**ERD15, Protein EARLY RESPONSIVE TO DEHYDRATION 15 in Arabidopsis thaliana**

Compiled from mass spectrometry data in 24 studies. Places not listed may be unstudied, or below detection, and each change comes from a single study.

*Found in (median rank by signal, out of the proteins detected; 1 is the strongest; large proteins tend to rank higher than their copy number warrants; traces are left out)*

- seedling; rank 1200 of 5000 (11 studies, middle half 940 to 2200)
- rosette; rank 1300 of 4600 (2 studies, 960 to 1700)
- whole plant; rank 1900 of 4900 (3 studies, 850 to 2600)
- leaf; rank 1400 of 2500 (2 studies, 740 to 2100)
- shoot; rank 2200 of 5200 (2 studies, 2100 to 2200)
- root; rank 2600 of 6600 (3 studies, 1800 to 3700)

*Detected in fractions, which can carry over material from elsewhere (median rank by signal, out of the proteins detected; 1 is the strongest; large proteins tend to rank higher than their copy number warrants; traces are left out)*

- cell suspension culture, soluble fraction; rank 670 of 6000 (1 study)

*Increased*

- leaves of hydroponically grown Arabidopsis thaliana plants carrying dexamethasone-inducible HvCKX2 (DEX:CKX); cold (5 °C, 7 days) in the dark vs 20 °C at standard light, both with dexamethasone: 1.8-fold
- seeds of Arabidopsis thaliana Col-0; 72 h vs 48 h after imbibition: 2.9-fold (n=3)
- Arabidopsis thaliana Col-0 plants; carbon starvation vs control with carbon: 2.1-fold (n=4)
- Arabidopsis thaliana plants; carbon starvation vs control with carbon, in atg5 knockout: 2.3-fold (n=4)
- Arabidopsis thaliana plants; carbon starvation vs control with carbon, in atg7 knockout: 3.1-fold (n=4)
- Arabidopsis thaliana plants; carbon starvation vs control with carbon, in atg8 nine-gene mutant: 2.7-fold (n=4)

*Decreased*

- rosettes of Arabidopsis thaliana Col-0 plants grown in 12 h light/12 h dark; lhy cca1 mutant vs wild type, both at 15 min twilight: 1.7-fold (n=4)
- rosettes of Arabidopsis thaliana Col-0 plants grown in 12 h light/12 h dark; lhy cca1 mutant vs wild type, both at 90 min twilight: 2.2-fold (n=4)
- whole seedlings of Arabidopsis thaliana Col-0 grown 3 days in the dark; 8 h white light vs 0 h (etiolated): 3.6-fold (n=3)
- whole seedlings of Arabidopsis thaliana Col-0 grown 3 days in the dark; 12 h white light vs 0 h (etiolated): 4.2-fold (n=3)
- whole seedlings of Arabidopsis thaliana Col-0 grown 3 days in the dark; 24 h white light vs 0 h (etiolated): 4.4-fold (n=3)
- whole seedlings of Arabidopsis thaliana Col-0 grown 3 days in the dark; 48 h white light vs 0 h (etiolated): 3.3-fold (n=3); this study has 2 more such comparisons
- seedlings of Arabidopsis thaliana Col-0; 150 mM NaCl for 2 days vs untreated, in Col-0: 1.6-fold (n=3)
- rof1 rof2 double mutant Arabidopsis thaliana seedlings vs wild-type Arabidopsis thaliana seedlings; rof1 rof2 double mutant vs wild type, both at 22 °C: 2.3-fold (n=3)
- 15-day-old Arabidopsis thaliana Col-0 seedlings grown on MS agar with 1% sucrose; cycloheximide (24 h) vs no cycloheximide (24 h), wild type: quantified only in WT 24 h (n=5)
- Arabidopsis thaliana Col-0 plants; nitrogen starvation vs control with nitrogen: 1.7-fold (n=4)
- Arabidopsis thaliana plants; nitrogen starvation vs control with nitrogen, in atg5 knockout: 2.3-fold (n=4)
- Arabidopsis thaliana plants; nitrogen starvation vs control with nitrogen, in atg7 knockout: 2.1-fold (n=4)
- Arabidopsis thaliana plants; nitrogen starvation vs control with nitrogen, in atg8 nine-gene mutant: 2-fold (n=4)